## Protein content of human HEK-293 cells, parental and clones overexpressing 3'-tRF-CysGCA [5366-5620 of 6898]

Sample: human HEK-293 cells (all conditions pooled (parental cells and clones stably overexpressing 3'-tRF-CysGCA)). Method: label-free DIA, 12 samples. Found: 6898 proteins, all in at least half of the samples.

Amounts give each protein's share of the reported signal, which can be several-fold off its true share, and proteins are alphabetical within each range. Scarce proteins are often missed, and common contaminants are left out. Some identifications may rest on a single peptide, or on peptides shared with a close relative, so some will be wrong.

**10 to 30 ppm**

• ABCC1
• ACSM2A/ACSM2B
• ACSS1
• ACSS2
• AFF4
• AGAP1
• AGGF1
• AGPAT4
• ALDOC
• ALKBH1
• ANAPC13
• ANGEL2
• ANKRD13A
• APIP
• ATAD2B
• AVL9
• BLOC1S3
• BSDC1
• C11orf68
• C6orf47
• CACTIN
• CADM4
• CASC3
• CBLL1
• CCDC25
• CCDC8
• CCP110
• CDC42EP4
• CDCA5
• CDYL
• CENPC
• CEP250
• CHUK
• CIC
• CLCN7
• COA6
• COL4A2
• COQ9
• CPE
• CRABP2
• CSNK1G3
• CTNNAL1
• CYTH1/CYTH3/CYTH2
• DCDC2
• DDX28
• DESI1
• DHRS13
• DHX35
• DLG2/DLG3/DLG1
• DNAAF2
• DOCK9
• DOLK
• DPYS/CRMP1/DPYSL3
• DTNBP1
• DYNC2I2
• EHBP1
• EML3
• ENDOG
• EPN3/EPN1
• ERCC3
• EYA3
• FAM241A
• FAM8A1
• FBN1/FBN2
• FBXO28
• GABPB1
• GALNT3
• GAP43
• GATA4/GATA6
• GIT2
• GMEB1
• GNAO1
• GSE1
• GTF2H1
• GTPBP3
• GUCY1B1
• HOXD10/HOXC10/HOXD9/…
• HSCB
• HSPA12A
• ICMT
• IMPACT
• ITPRIP
• JUND/JUN
• KDM8
• KIF7
• KLHL7
• KMT2B
• LGALS3
• LSM2
• LYAR
• MAEA
• MASTL
• MED21
• MED8
• MELK
• METTL17
• MIDEAS
• MLKL
• MMP15
• MOCS2
• MPG
• MRPL35
• MRPL51
• MRPS18C
• MRPS33
• MSANTD2
• MT-CYB
• MTRR
• MVP
• NAA38
• NABP2
• NCKAP5L
• NCOR1
• NCS1
• NDOR1
• NF2
• NFKB1
• NFXL1
• NFYA
• NKTR
• NKX2-2/NKX2-8
• NLRX1
• NSRP1
• NTHL1
• OARD1
• OMA1
• OSBP2
• PACS2
• PALM2AKAP2
• PANK3/PANK2
• PCLAF
• PDE4DIP
• PDZD8
• PHF8
• PISD
• PITX1/PITX2/PITX3
• PLCL2
• POLG2
• PPAN
• PPM1L
• PPP1R11
• PPP3CC
• PRR12
• PRUNE1
• PRXL2A
• PSMG4
• PTER
• PTPMT1
• PXMP2
• QPCTL
• RAB11FIP2/RAB11FIP1
• RABL2A/RABL2B
• RABL3
• RAD51
• RAI1
• RALBP1
• RASAL2
• RCE1
• RFK
• RGPD8/GCC2/RGPD5
• RICTOR
• RNASET2
• RNF220
• RPAIN
• RRP36
• RTN1
• RXRB
• SAMD1
• SAMD9
• SEC11C
• SELENOF
• SELENOS
• SETD2
• SGK3
• SGSM2
• SIAE
• SIX1
• SLC18B1
• SLC30A5
• SLC31A1
• SLC35A3
• SLC35B1
• SLC39A14
• SLC46A1
• SLC52A2
• SMAD3
• SMAD5
• SMCR8
• SMG7
• SMPD1
• SMYD2
• SNX19
• SP1
• SP9
• SPG11
• SPINT1
• SPRYD7
• SRFBP1
• SRGAP2/SRGAP1
• STEAP2
• SYNRG
• SYS1
• TAF5
• TBC1D10A
• TDRD3
• TEDC1
• TENT4B
• TGFBRAP1
• TLK1/TLK2
• TMEM128
• TMEM131
• TMEM131L
• TMEM161A
• TMEM263
• TMEM41B
• TOM1L1
• TOP3A
• TOR3A
• TRADD
• TRAJ24
• TRIM11
• TRIM21
• TRIM9
• TRMT61B
• TSC2
• TSTD1
• TTC17
• TTI2
• TWSG1
• TXNDC16
• TYW3
• TYW5
• UBAC1
• UEVLD
• UHRF2
• ULK3
• VIPAS39
• WBP4
• WDR19
• WDSUB1
• WFIKKN2
• WRN
• XIAP
• YEATS2
• ZBTB33
• ZDHHC13
• ZFAND1
• ZFP91
• ZNF24
• ZNF385A
• ZNF593
• ZNF644
• ZNF687
• ZNHIT3
• ZNHIT6